== Proteome of human MDA-MB-231 breast cancer cells grown in complete medium (rows 1–533 of 9608) ==

MDA-MB-231 is a widely used triple-negative breast cancer cell line with mesenchymal features. These cells were grown in complete medium containing arginine and served as the control in a study of arginine shortage. That study asked whether scarce arginine leads to cysteine being built into proteins in its place, through misreading at the tRNA level. Whole-cell proteins were identified against a database that also held arginine-to-cysteine substituted peptides.

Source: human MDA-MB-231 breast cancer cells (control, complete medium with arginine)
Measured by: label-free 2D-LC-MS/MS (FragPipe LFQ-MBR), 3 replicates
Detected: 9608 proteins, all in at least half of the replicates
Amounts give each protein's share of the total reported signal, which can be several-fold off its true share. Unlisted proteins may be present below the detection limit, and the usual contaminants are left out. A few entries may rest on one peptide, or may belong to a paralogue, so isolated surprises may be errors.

gene name	description	abundance (%)
ACTG1	Actin, cytoplasmic 2	1.9
VIM	Vimentin	1.8
GAPDH	Glyceraldehyde-3-phosphate dehydrogenase	1.4
H4C1	Histone H4	1.4
H2BC11	Histone H2B type 1-J	0.93
EEF1A1	Elongation factor 1-alpha 1	0.91
H1-4	Histone H1.4	0.88
HSP90AA1	Heat shock protein HSP 90-alpha	0.88
TUBA1C	Tubulin alpha-1C chain	0.87
ENO1	Alpha-enolase	0.87
PKM	Pyruvate kinase PKM	0.75
ANXA2	Annexin A2	0.72
NME1	Nucleoside diphosphate kinase A	0.71
YWHAZ	14-3-3 protein zeta/delta	0.66
TUBB4B	Tubulin beta-4B chain	0.65
HSP90AB1	Heat shock protein HSP 90-beta	0.64
HSPA8	Heat shock cognate 71 kDa protein	0.64
LDHB	L-lactate dehydrogenase B chain	0.6
TUBB6	Tubulin beta-6 chain	0.59
LDHA	L-lactate dehydrogenase A chain	0.58
NPM1	Nucleophosmin	0.51
ALDOA	Fructose-bisphosphate aldolase A	0.49
PFN1	Profilin-1	0.49
TMSB4X	Thymosin beta-4	0.48
PPIA	Peptidyl-prolyl cis-trans isomerase A	0.48
RPS27A	Ubiquitin-ribosomal protein eS31 fusion protein	0.47
HSPA5	Endoplasmic reticulum chaperone BiP	0.46
PRDX1	Peroxiredoxin-1	0.46
H3-3A	Histone H3.3	0.43
ANXA1	Annexin A1	0.41
TPI1	Triosephosphate isomerase	0.4
CFL1	Cofilin-1	0.39
YWHAE	14-3-3 protein epsilon	0.39
EIF5A	Eukaryotic translation initiation factor 5A-1	0.38
HNRNPA2B1	Heterogeneous nuclear ribonucleoproteins A2/B1	0.37
LGALS1	Galectin-1	0.36
MSN	Moesin	0.35
TXN	Thioredoxin	0.35
HSPD1	60 kDa heat shock protein, mitochondrial	0.34
LMNA	Prelamin-A/C	0.34
FLNA	Filamin-A	0.32
ANXA5	Annexin A5	0.32
S100A6	Protein S100-A6	0.31
H2AZ1	Histone H2A.Z	0.3
ACTN4	Alpha-actinin-4	0.3
EEF1G	Elongation factor 1-gamma	0.3
TPM3	Tropomyosin alpha-3 chain	0.29
EIF4A1	Eukaryotic initiation factor 4A-I	0.29
MYH9	Myosin-9	0.29
AHNAK	Neuroblast differentiation-associated protein AHNAK	0.28
YWHAB	14-3-3 protein beta/alpha	0.28
KRT8	Keratin, type II cytoskeletal 8	0.27
KRT18	Keratin, type I cytoskeletal 18	0.26
EEF2	Elongation factor 2	0.26
NCL	Nucleolin	0.26
SLC25A5	ADP/ATP translocase 2	0.26
RAN	GTP-binding nuclear protein Ran	0.25
ENST00000543098.1		0.25
HSPE1	10 kDa heat shock protein, mitochondrial	0.25
RPLP2	Large ribosomal subunit protein P2	0.25
PTMA	Prothymosin alpha	0.25
ENST00000423316.2		0.24
RPL7A	Large ribosomal subunit protein eL8	0.22
HNRNPK	Heterogeneous nuclear ribonucleoprotein K	0.22
RPS3	Small ribosomal subunit protein uS3	0.22
HNRNPA1	Heterogeneous nuclear ribonucleoprotein A1	0.22
HSP90B1	Endoplasmin	0.22
RPS2	Small ribosomal subunit protein uS5	0.22
PGAM1	Phosphoglycerate mutase 1	0.21
RPS8	Small ribosomal subunit protein eS8	0.21
TKT	Transketolase	0.21
ENST00000283179.9		0.21
CALR	Calreticulin	0.2
RPSA	Small ribosomal subunit protein uS2	0.2
RPL13	Large ribosomal subunit protein eL13	0.2
RPS20	Small ribosomal subunit protein uS10	0.19
RPL23A	Large ribosomal subunit protein uL23	0.19
RPS3A	Small ribosomal subunit protein eS1	0.19
RPL7	Large ribosomal subunit protein uL30	0.19
WDR1	WD repeat-containing protein 1	0.19
RPL6	Large ribosomal subunit protein eL6	0.18
RPS25	Small ribosomal subunit protein eS25	0.18
CALM2	Calmodulin-2	0.18
ACTN1	Alpha-actinin-1	0.17
SET	Protein SET	0.17
RPS6	Small ribosomal subunit protein eS6	0.17
PDIA3	Protein disulfide-isomerase A3	0.17
VCP	Transitional endoplasmic reticulum ATPase	0.17
RPS18	Small ribosomal subunit protein uS13	0.17
RPL12	Large ribosomal subunit protein uL11	0.17
FLNB	Filamin-B	0.17
RPL5	Large ribosomal subunit protein uL18	0.17
SLC25A3	Solute carrier family 25 member 3	0.17
HSPA9	Stress-70 protein, mitochondrial	0.17
PGK1	Phosphoglycerate kinase 1	0.17
RPL11	Large ribosomal subunit protein uL5	0.17
HMGB1	High mobility group protein B1	0.16
PCBP1	Poly(rC)-binding protein 1	0.16
CCT8	T-complex protein 1 subunit theta	0.16
RPS4X	Small ribosomal subunit protein eS4, X isoform	0.16
RPS14	Small ribosomal subunit protein uS11	0.16
RPLP0	Large ribosomal subunit protein uL10	0.16
ARHGDIA	Rho GDP-dissociation inhibitor 1	0.16
NME2	Nucleoside diphosphate kinase B	0.16
CCT2	T-complex protein 1 subunit beta	0.16
RPL10A	Large ribosomal subunit protein uL1	0.16
RPL13A	Large ribosomal subunit protein uL13	0.15
YBX1	Y-box-binding protein 1	0.15
RPS9	Small ribosomal subunit protein uS4	0.15
P4HB	Protein disulfide-isomerase	0.15
LASP1	LIM and SH3 domain protein 1	0.15
RPL4	Large ribosomal subunit protein uL4	0.15
H3-7	Histone H3-7	0.15
PARK7	Parkinson disease protein 7	0.15
CLTC	Clathrin heavy chain 1	0.14
XRCC6	X-ray repair cross-complementing protein 6	0.14
ENST00000569083.1		0.14
RHOA	Transforming protein RhoA	0.14
BASP1	Brain acid soluble protein 1	0.14
CCT4	T-complex protein 1 subunit delta	0.14
EIF6	Eukaryotic translation initiation factor 6	0.14
PFKP	ATP-dependent 6-phosphofructokinase, platelet type	0.14
RPS19	Small ribosomal subunit protein eS19	0.14
PLEC	Plectin	0.14
PPIB	Peptidyl-prolyl cis-trans isomerase B	0.13
CCT3	T-complex protein 1 subunit gamma	0.13
OPTN	Optineurin	0.13
RPL27A	Large ribosomal subunit protein uL15	0.13
TALDO1	Transaldolase	0.13
AHCY	Adenosylhomocysteinase	0.13
ENST00000271850.7		0.13
RPL8	Large ribosomal subunit protein uL2	0.13
RPL22	Large ribosomal subunit protein eL22	0.13
RPL3	Large ribosomal subunit protein uL3	0.13
COTL1	Coactosin-like protein	0.13
RTN4	Reticulon-4	0.13
ATP5F1A	ATP synthase F(1) complex subunit alpha, mitochondrial	0.12
HDGF	Hepatoma-derived growth factor	0.12
RPS11	Small ribosomal subunit protein uS17	0.12
SUMO2	Small ubiquitin-related modifier 2	0.12
PRDX6	Peroxiredoxin-6	0.12
RPL10	Large ribosomal subunit protein uL16	0.12
H1-2	Histone H1.2	0.12
HNRNPM	Heterogeneous nuclear ribonucleoprotein M	0.12
MYL12B	Myosin regulatory light chain 12B	0.12
MDH2	Malate dehydrogenase, mitochondrial	0.12
ANXA6	Annexin A6	0.12
CD44	CD44 antigen	0.12
CCT5	T-complex protein 1 subunit epsilon	0.12
KPNB1	Importin subunit beta-1	0.12
GSTO1	Glutathione S-transferase omega-1	0.12
ENST00000329433.6		0.12
RPL31	Large ribosomal subunit protein eL31	0.12
HNRNPA3	Heterogeneous nuclear ribonucleoprotein A3	0.11
TAGLN2	Transgelin-2	0.11
RPL23	Large ribosomal subunit protein uL14	0.11
ARHGDIB	Rho GDP-dissociation inhibitor 2	0.11
RPS12	Small ribosomal subunit protein eS12	0.11
ATP5F1B	ATP synthase F(1) complex subunit beta, mitochondrial	0.11
CCT6A	T-complex protein 1 subunit zeta	0.11
ENST00000380132.4		0.11
RPL17	Large ribosomal subunit protein uL22	0.11
ENST00000435882.1		0.11
ENST00000300933.4		0.11
STIP1	Stress-induced-phosphoprotein 1	0.11
VDAC2	Non-selective voltage-gated ion channel VDAC2	0.11
PIK3C3	Phosphatidylinositol 3-kinase catalytic subunit type 3	0.11
S100A11	Protein S100-A11	0.11
CAP1	Adenylyl cyclase-associated protein 1	0.11
RPL19	Large ribosomal subunit protein eL19	0.11
PCBP2	Poly(rC)-binding protein 2	0.11
NAP1L4	Nucleosome assembly protein 1-like 4	0.11
ENST00000553753.1		0.11
ITGB1	Integrin beta-1	0.1
ENST00000259791.2		0.1
PRDX3	Thioredoxin-dependent peroxide reductase, mitochondrial	0.1
RPL29	Large ribosomal subunit protein eL29	0.1
MYL6B	Myosin light chain 6B	0.1
RPS16	Small ribosomal subunit protein uS9	0.1
PHB1	Prohibitin 1	0.1
RACK1	Small ribosomal subunit protein RACK1	0.1
YWHAQ	14-3-3 protein theta	0.1
ENST00000539945.1		0.1
ARF4	ADP-ribosylation factor 4	0.099
MIF	Macrophage migration inhibitory factor	0.099
NUP205	Nuclear pore complex protein Nup205	0.099
IMPDH2	Inosine-5'-monophosphate dehydrogenase 2	0.099
PAICS	Bifunctional phosphoribosylaminoimidazole carboxylase/phosphoribosylaminoimidazole succinocarboxamide synthetase	0.099
PSAT1	Phosphoserine aminotransferase	0.099
SFPQ	Splicing factor, proline- and glutamine-rich	0.099
PHB2	Prohibitin-2	0.098
VDAC1	Non-selective voltage-gated ion channel VDAC1	0.098
RPL21	Large ribosomal subunit protein eL21	0.098
KRT7	Keratin, type II cytoskeletal 7	0.097
PA2G4	Proliferation-associated protein 2G4	0.097
HINT1	Adenosine 5'-monophosphoramidase HINT1	0.097
RPL35	Large ribosomal subunit protein uL29	0.097
SERBP1	SERPINE1 mRNA-binding protein 1	0.096
RAC1	Ras-related C3 botulinum toxin substrate 1	0.096
CAPNS1	Calpain small subunit 1	0.095
EEF1D	Elongation factor 1-delta	0.095
CCT7	T-complex protein 1 subunit eta	0.095
RBMX	RNA-binding motif protein, X chromosome	0.093
CKAP4	Cytoskeleton-associated protein 4	0.093
FLNC	Filamin-C	0.093
EZR	Ezrin	0.092
HNRNPR	Heterogeneous nuclear ribonucleoprotein R	0.091
XRCC5	X-ray repair cross-complementing protein 5	0.091
RPL18A	Large ribosomal subunit protein eL20	0.09
PEBP1	Phosphatidylethanolamine-binding protein 1	0.09
RPL30	Large ribosomal subunit protein eL30	0.09
RPS17	Small ribosomal subunit protein eS17	0.089
PYGB	Glycogen phosphorylase, brain form	0.089
UBE2N	Ubiquitin-conjugating enzyme E2 N	0.089
BCAP31	B-cell receptor-associated protein 31	0.088
RPL18	Large ribosomal subunit protein eL18	0.087
VCL	Vinculin	0.087
RAB10	Ras-related protein Rab-10	0.087
STMN1	Stathmin	0.086
RABGGTA	Geranylgeranyl transferase type-2 subunit alpha	0.086
RPL34	Large ribosomal subunit protein eL34	0.086
ARF1	ADP-ribosylation factor 1	0.086
CLIC1	Chloride intracellular channel protein 1	0.086
RPS7	Small ribosomal subunit protein eS7	0.085
RPL26	Large ribosomal subunit protein uL24	0.085
PDIA4	Protein disulfide-isomerase A4	0.085
RPL9	Large ribosomal subunit protein uL6	0.085
ENST00000293422.5		0.085
TCP1	T-complex protein 1 subunit alpha	0.084
HNRNPAB	Heterogeneous nuclear ribonucleoprotein A/B	0.084
RPL27	Large ribosomal subunit protein eL27	0.084
NACA	Nascent polypeptide-associated complex subunit alpha, muscle-specific form	0.082
SHMT2	Serine hydroxymethyltransferase, mitochondrial	0.082
ANP32A	Acidic leucine-rich nuclear phosphoprotein 32 family member A	0.082
FUS	RNA-binding protein FUS	0.082
RPS21	Small ribosomal subunit protein eS21	0.082
RNH1	Ribonuclease inhibitor	0.081
ENST00000415618.2		0.08
ATIC	Bifunctional purine biosynthesis protein ATIC	0.08
TGM2	Protein-glutamine gamma-glutamyltransferase 2	0.08
PSMA7	Proteasome subunit alpha type-7	0.079
RAB14	Ras-related protein Rab-14	0.079
LMNB1	Lamin-B1	0.079
RPS28	Small ribosomal subunit protein eS28	0.079
GPI	Glucose-6-phosphate isomerase	0.079
CSE1L	Exportin-2	0.078
RPL36A	Large ribosomal subunit protein eL42	0.078
RPL14	Large ribosomal subunit protein eL14	0.077
DSTN	Destrin	0.077
DDX5	Probable ATP-dependent RNA helicase DDX5	0.076
TUBB3	Tubulin beta-3 chain	0.076
EEF1B2	Elongation factor 1-beta	0.076
RPS15	Small ribosomal subunit protein uS19	0.076
UBE2V2	Ubiquitin-conjugating enzyme E2 variant 2	0.075
NUDC	Nuclear migration protein nudC	0.075
PRDX2	Peroxiredoxin-2	0.075
ILF3	Interleukin enhancer-binding factor 3	0.075
TPT1	Translationally-controlled tumor protein	0.075
TARS1	Threonine--tRNA ligase 1, cytoplasmic	0.075
SUB1	Activated RNA polymerase II transcriptional coactivator p15	0.075
CAPN2	Calpain-2 catalytic subunit	0.075
PSMB6	Proteasome subunit beta type-6	0.074
PSMA1	Proteasome subunit alpha type-1	0.074
FKBP1A	Peptidyl-prolyl cis-trans isomerase FKBP1A	0.073
GOT2	Aspartate aminotransferase, mitochondrial	0.073
HNRNPF	Heterogeneous nuclear ribonucleoprotein F	0.072
YWHAG	14-3-3 protein gamma	0.072
ACTR2	Actin-related protein 2	0.072
PGD	6-phosphogluconate dehydrogenase, decarboxylating	0.071
PSME1	Proteasome activator complex subunit 1	0.07
DDX39B	Spliceosome RNA helicase DDX39B	0.07
CORO1C	Coronin-1C	0.07
FABP5	Fatty acid-binding protein 5	0.069
CBX3	Chromobox protein homolog 3	0.068
TUFM	Elongation factor Tu, mitochondrial	0.067
FBLIM1	Filamin-binding LIM protein 1	0.067
HNRNPL	Heterogeneous nuclear ribonucleoprotein L	0.067
MT2A	Metallothionein-2	0.067
FKBP4	Peptidyl-prolyl cis-trans isomerase FKBP4	0.067
DHX9	ATP-dependent RNA helicase A	0.067
MYOF	Myoferlin	0.067
LRRC59	Leucine-rich repeat-containing protein 59	0.067
ANP32B	Acidic leucine-rich nuclear phosphoprotein 32 family member B	0.066
VAT1	Synaptic vesicle membrane protein VAT-1 homolog	0.066
RPS27	Small ribosomal subunit protein eS27	0.066
TBCA	Tubulin-specific chaperone A	0.065
CALU	Calumenin	0.065
ENST00000427956.1		0.065
RAB1B	Ras-related protein Rab-1B	0.065
TLN1	Talin-1	0.065
TMPO	Lamina-associated polypeptide 2, isoform alpha	0.064
HSPA1B	Heat shock 70 kDa protein 1B	0.064
RPS13	Small ribosomal subunit protein uS15	0.064
FH	Fumarate hydratase, mitochondrial	0.064
PSMD2	26S proteasome non-ATPase regulatory subunit 2	0.063
CSRP1	Cysteine and glycine-rich protein 1	0.063
ILF2	Interleukin enhancer-binding factor 2	0.062
AARS1	Alanine--tRNA ligase, cytoplasmic	0.062
ACTN2	Alpha-actinin-2	0.062
YBX3	Y-box-binding protein 3	0.062
GLUD1	Glutamate dehydrogenase 1, mitochondrial	0.061
RPL28	Large ribosomal subunit protein eL28	0.061
DDX21	Nucleolar RNA helicase 2	0.061
CLIC4	Chloride intracellular channel protein 4	0.061
DARS1	Aspartate--tRNA ligase, cytoplasmic	0.061
RAB5C	Ras-related protein Rab-5C	0.06
PARP1	Poly [ADP-ribose] polymerase 1	0.06
EIF2S3	Eukaryotic translation initiation factor 2 subunit 3	0.06
KHSRP	Far upstream element-binding protein 2	0.06
SOD1	Superoxide dismutase [Cu-Zn]	0.06
RAB11A	Ras-related protein Rab-11A	0.06
PSME2	Proteasome activator complex subunit 2	0.06
RCN1	Reticulocalbin-1	0.06
PSMA5	Proteasome subunit alpha type-5	0.059
CAPG	Macrophage-capping protein	0.059
ENST00000404233.3		0.059
PTGES3	Prostaglandin E synthase 3	0.059
RAD23B	UV excision repair protein RAD23 homolog B	0.059
RPL32	Large ribosomal subunit protein eL32	0.059
PAK2	Serine/threonine-protein kinase PAK 2	0.058
ENST00000383329.3		0.058
NONO	Non-POU domain-containing octamer-binding protein	0.058
HSPA4	Heat shock 70 kDa protein 4	0.058
EIF2S1	Eukaryotic translation initiation factor 2 subunit 1	0.058
PLP2	Proteolipid protein 2	0.058
FBL	rRNA 2'-O-methyltransferase fibrillarin	0.057
SPTAN1	Spectrin alpha chain, non-erythrocytic 1	0.057
TRIM28	Transcription intermediary factor 1-beta	0.057
ERP29	Endoplasmic reticulum resident protein 29	0.057
ATP1A1	Sodium/potassium-transporting ATPase subunit alpha-1	0.057
TMSB10	Thymosin beta-10	0.057
PCNA	Proliferating cell nuclear antigen	0.057
COX4I1	Cytochrome c oxidase subunit 4 isoform 1, mitochondrial	0.057
PRKCSH	Glucosidase 2 subunit beta	0.056
PFDN2	Prefoldin subunit 2	0.056
PSMC2	26S proteasome regulatory subunit 7	0.056
SRSF2	Serine/arginine-rich splicing factor 2	0.056
PLIN3	Perilipin-3	0.056
MAPRE1	Microtubule-associated protein RP/EB family member 1	0.056
RPL24	Large ribosomal subunit protein eL24	0.056
PPP2R1A	Serine/threonine-protein phosphatase 2A 65 kDa regulatory subunit A alpha isoform	0.056
CLTA	Clathrin light chain A	0.055
BSG	Basigin	0.055
TUBB	Tubulin beta chain	0.055
G6PD	Glucose-6-phosphate 1-dehydrogenase	0.055
PSMB1	Proteasome subunit beta type-1	0.055
CDC37	Hsp90 co-chaperone Cdc37	0.055
RPS5	Small ribosomal subunit protein uS7	0.054
SRSF6	Serine/arginine-rich splicing factor 6	0.054
ENST00000369161.3		0.054
PSMB4	Proteasome subunit beta type-4	0.054
GOT1	Aspartate aminotransferase, cytoplasmic	0.054
SRP14	Signal recognition particle 14 kDa protein	0.053
FAU	Ubiquitin-like FUBI-ribosomal protein eS30 fusion protein	0.053
CACYBP	Calcyclin-binding protein	0.053
MACROH2A1	Core histone macro-H2A.1	0.053
MYL6	Myosin light polypeptide 6	0.053
PPA1	Inorganic pyrophosphatase	0.053
ATP2A2	Sarcoplasmic/endoplasmic reticulum calcium ATPase 2	0.053
NAMPT	Nicotinamide phosphoribosyltransferase	0.053
IPO5	Importin-5	0.052
IARS1	Isoleucine--tRNA ligase, cytoplasmic	0.052
RANBP1	Ran-specific GTPase-activating protein	0.052
GARS1	Glycine--tRNA ligase	0.052
ASNS	Asparagine synthetase [glutamine-hydrolyzing]	0.052
PABPC1	Polyadenylate-binding protein 1	0.051
SLC3A2	Amino acid transporter heavy chain SLC3A2	0.051
HMGB2	High mobility group protein B2	0.051
UBA1	Ubiquitin-like modifier-activating enzyme 1	0.051
EIF3F	Eukaryotic translation initiation factor 3 subunit F	0.051
SPTBN1	Spectrin beta chain, non-erythrocytic 1	0.051
ENST00000464167.1		0.051
PRDX5	Peroxiredoxin-5, mitochondrial	0.051
RPS26	Small ribosomal subunit protein eS26	0.05
H1-10	Histone H1.10	0.05
GANAB	Neutral alpha-glucosidase AB	0.05
SSB	Lupus La protein	0.05
EPRS1	Bifunctional glutamate/proline--tRNA ligase	0.049
HSPH1	Heat shock protein 105 kDa	0.049
ENST00000368635.4		0.049
SNRPD3	Small nuclear ribonucleoprotein Sm D3	0.049
APMAP	Adipocyte plasma membrane-associated protein	0.049
ARPC2	Actin-related protein 2/3 complex subunit 2	0.049
GLO1	Lactoylglutathione lyase	0.049
USP17L10	Ubiquitin carboxyl-terminal hydrolase 17-like protein 10	0.048
EIF2S2	Eukaryotic translation initiation factor 2 subunit 2	0.048
SNRPD2	Small nuclear ribonucleoprotein Sm D2	0.048
PSMC1	26S proteasome regulatory subunit 4	0.048
SRSF1	Serine/arginine-rich splicing factor 1	0.048
ACLY	ATP-citrate synthase	0.048
ACTR3	Actin-related protein 3	0.048
PSMA6	Proteasome subunit alpha type-6	0.048
EPHA2	Ephrin type-A receptor 2	0.048
MAP4	Microtubule-associated protein 4	0.048
ENST00000411531.1		0.047
EIF3A	Eukaryotic translation initiation factor 3 subunit A	0.047
ENST00000376127.3		0.047
H1-0	Histone H1.0	0.047
ENST00000535572.1		0.047
ENST00000401084.2		0.046
FASN	Fatty acid synthase	0.046
ENST00000502929.1		0.046
ENST00000409546.1		0.046
EIF3D	Eukaryotic translation initiation factor 3 subunit D	0.046
CTSD	Cathepsin D	0.046
CS	Citrate synthase, mitochondrial	0.046
YARS1	Tyrosine--tRNA ligase, cytoplasmic	0.046
LRPPRC	Leucine-rich PPR motif-containing protein, mitochondrial	0.045
TOP1	DNA topoisomerase 1	0.045
PPP1CA	Serine/threonine-protein phosphatase PP1-alpha catalytic subunit	0.045
EIF5B	Eukaryotic translation initiation factor 5B	0.045
HSD17B10	3-hydroxyacyl-CoA dehydrogenase type-2	0.045
DDX3X	ATP-dependent RNA helicase DDX3X	0.045
IPO7	Importin-7	0.045
NARS1	Asparagine--tRNA ligase, cytoplasmic	0.044
PDIA6	Protein disulfide-isomerase A6	0.044
NAP1L1	Nucleosome assembly protein 1-like 1	0.044
EIF3C	Eukaryotic translation initiation factor 3 subunit C	0.044
SLC7A5	Large neutral amino acids transporter small subunit 1	0.044
CAPRIN1	Caprin-1	0.044
PSMA3	Proteasome subunit alpha type-3	0.044
KHDRBS1	KH domain-containing, RNA-binding, signal transduction-associated protein 1	0.044
ST13	Hsc70-interacting protein	0.044
VAPA	Vesicle-associated membrane protein-associated protein A	0.044
RPL36	Large ribosomal subunit protein eL36	0.044
RUVBL2	RuvB-like 2	0.043
YWHAH	14-3-3 protein eta	0.043
GART	Trifunctional purine biosynthetic protein adenosine-3	0.043
TPD52L2	Tumor protein D54	0.043
ENST00000421089.2		0.043
LMAN1	Protein ERGIC-53	0.042
SND1	Staphylococcal nuclease domain-containing protein 1	0.042
PSMD3	26S proteasome non-ATPase regulatory subunit 3	0.042
ARPC5	Actin-related protein 2/3 complex subunit 5	0.042
PSMB7	Proteasome subunit beta type-7	0.042
EHD1	EH domain-containing protein 1	0.042
KRT19	Keratin, type I cytoskeletal 19	0.042
ALDH9A1	4-trimethylaminobutyraldehyde dehydrogenase	0.042
SLC16A3	Monocarboxylate transporter 4	0.042
ARPC1B	Actin-related protein 2/3 complex subunit 1B	0.042
SARNP	SAP domain-containing ribonucleoprotein	0.042
RALY	RNA-binding protein Raly	0.042
KARS1	Lysine--tRNA ligase	0.041
GFPT1	Glutamine--fructose-6-phosphate aminotransferase [isomerizing] 1	0.041
RAB11FIP1	Rab11 family-interacting protein 1	0.041
DYNC1H1	Cytoplasmic dynein 1 heavy chain 1	0.041
EIF3E	Eukaryotic translation initiation factor 3 subunit E	0.041
PRKDC	DNA-dependent protein kinase catalytic subunit	0.041
ARPC3	Actin-related protein 2/3 complex subunit 3	0.041
PHGDH	D-3-phosphoglycerate dehydrogenase	0.041
UQCRC1	Cytochrome b-c1 complex subunit 1, mitochondrial	0.041
SRP9	Signal recognition particle 9 kDa protein	0.041
ANXA3	Annexin A3	0.041
FDPS	Farnesyl pyrophosphate synthase	0.041
PSMD6	26S proteasome non-ATPase regulatory subunit 6	0.041
LMNB2	Lamin-B2	0.04
ENST00000360830.4		0.04
SNU13	NHP2-like protein 1	0.04
PSMA4	Proteasome subunit alpha type-4	0.04
TXNDC5	Thioredoxin domain-containing protein 5	0.04
EIF3I	Eukaryotic translation initiation factor 3 subunit I	0.04
SNRPB	Small nuclear ribonucleoprotein-associated proteins B and B'	0.04
XPO1	Exportin-1	0.04
PNP	Purine nucleoside phosphorylase	0.039
RAB7A	Ras-related protein Rab-7a	0.039
ENST00000424442.1		0.039
PSMD11	26S proteasome non-ATPase regulatory subunit 11	0.039
CARS1	Cysteine--tRNA ligase, cytoplasmic	0.039
EIF4A3	Eukaryotic initiation factor 4A-III	0.039
CPNE1	Copine-1	0.038
TXNDC17	Thioredoxin domain-containing protein 17	0.038
DDT	D-dopachrome decarboxylase	0.038
SLIRP	SRA stem-loop-interacting RNA-binding protein, mitochondrial	0.038
UCHL3	Ubiquitin carboxyl-terminal hydrolase isozyme L3	0.038
ENST00000412331.2		0.038
ENST00000407971.1		0.038
CTTN	Src substrate cortactin	0.038
SERPINH1	Serpin H1	0.038
SEPTIN9	Septin-9	0.038
SARS1	Serine--tRNA ligase, cytoplasmic	0.037
GDI1	Rab GDP dissociation inhibitor alpha	0.037
STRAP	Serine-threonine kinase receptor-associated protein	0.037
SNRNP70	U1 small nuclear ribonucleoprotein 70 kDa	0.037
STOML2	Stomatin-like protein 2, mitochondrial	0.037
ENST00000331204.4		0.037
SF3B2	Splicing factor 3B subunit 2	0.037
SYNCRIP	Heterogeneous nuclear ribonucleoprotein Q	0.037
CAPZA1	F-actin-capping protein subunit alpha-1	0.037
FUBP1	Far upstream element-binding protein 1	0.037
GNB1	Guanine nucleotide-binding protein G(I)/G(S)/G(T) subunit beta-1	0.036
PTBP1	Polypyrimidine tract-binding protein 1	0.036
CCAR1	Cell division cycle and apoptosis regulator protein 1	0.036
NDUFS1	NADH-ubiquinone oxidoreductase 75 kDa subunit, mitochondrial	0.036
RAP1B	Ras-related protein Rap-1b	0.036
DYNC1I2	Cytoplasmic dynein 1 intermediate chain 2	0.036
RPN2	Dolichyl-diphosphooligosaccharide--protein glycosyltransferase subunit 2	0.036
RUVBL1	RuvB-like 1	0.036
NUCKS1	Nuclear ubiquitous casein and cyclin-dependent kinase substrate 1	0.036
RPS10	Small ribosomal subunit protein eS10	0.036
DHX15	ATP-dependent RNA helicase DHX15	0.035
PSMB2	Proteasome subunit beta type-2	0.035
PSMC6	26S proteasome regulatory subunit 10B	0.035
HMGB3	High mobility group protein B3	0.035
RRBP1	Ribosome-binding protein 1	0.035
ALDH2	Aldehyde dehydrogenase, mitochondrial	0.035
EIF3B	Eukaryotic translation initiation factor 3 subunit B	0.035
EIF3H	Eukaryotic translation initiation factor 3 subunit H	0.035
C1QBP	Complement component 1 Q subcomponent-binding protein, mitochondrial	0.035
PSMC3	26S proteasome regulatory subunit 6A	0.035
EFHD2	EF-hand domain-containing protein D2	0.035
WARS1	Tryptophan--tRNA ligase, cytoplasmic	0.035
ASPH	Aspartyl/asparaginyl beta-hydroxylase	0.035
PSMD12	26S proteasome non-ATPase regulatory subunit 12	0.035
ITGA3	Integrin alpha-3	0.034
ENST00000331029.7		0.034
PSMA2	Proteasome subunit alpha type-2	0.034
PDCD6IP	Programmed cell death 6-interacting protein	0.034
MTCH2	Mitochondrial carrier homolog 2	0.034
IMMT	MICOS complex subunit MIC60	0.034
DTYMK	Thymidylate kinase	0.034
PEA15	Astrocytic phosphoprotein PEA-15	0.034
RPL38	Large ribosomal subunit protein eL38	0.034
STRBP	Spermatid perinuclear RNA-binding protein	0.034
AP1G1	AP-1 complex subunit gamma-1	0.034
SLC2A1	Solute carrier family 2, facilitated glucose transporter member 1	0.034
UBQLN1	Ubiquilin-1	0.034
EIF4H	Eukaryotic translation initiation factor 4H	0.034
HPCAL1	Hippocalcin-like protein 1	0.034
PRPF19	Pre-mRNA-processing factor 19	0.034
CAVIN1	Caveolae-associated protein 1	0.033
RBBP7	Histone-binding protein RBBP7	0.033
FEN1	Flap endonuclease 1	0.033
PSMD4	26S proteasome non-ATPase regulatory subunit 4	0.033

Vimentin sits next to cytoplasmic actin at the top, which fits the mesenchymal character of this line, and glycolytic enzymes such as GAPDH, enolase, pyruvate kinase and both lactate dehydrogenase chains are among the most abundant proteins. Histones, chaperones and translation factors make up much of the rest of the top of the list, as expected for a whole-cell lysate.